## V5HHJ9 – Glutamine synthetase in Ixodes ricinus

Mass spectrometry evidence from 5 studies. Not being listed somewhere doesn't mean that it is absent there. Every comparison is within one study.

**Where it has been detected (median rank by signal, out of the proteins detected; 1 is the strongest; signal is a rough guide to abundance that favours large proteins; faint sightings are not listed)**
* midgut: #74 of 810 (4 studies, 37 to 210)
* hemocytes: #49 of 220 (1 study)

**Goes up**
* midgut of Ixodes ricinus nymphs; fully fed vs unfed: 3.1x (n=3)